# Sec11c – Signal peptidase complex catalytic subunit SEC11, Mesocricetus auratus [A0A1U7QAH5]

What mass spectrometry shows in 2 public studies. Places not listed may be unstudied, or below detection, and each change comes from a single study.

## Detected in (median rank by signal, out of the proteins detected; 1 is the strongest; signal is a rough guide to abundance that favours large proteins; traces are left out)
- inferior colliculus | no. 2500 of 5000 (1 study)
- BHK-21 cells | no. 3600 of 7000 (1 study)

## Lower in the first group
- 4 °C cold exposure vs 37 °C, in hamster BHK-21 fibroblast cells: 1.3× (n=4)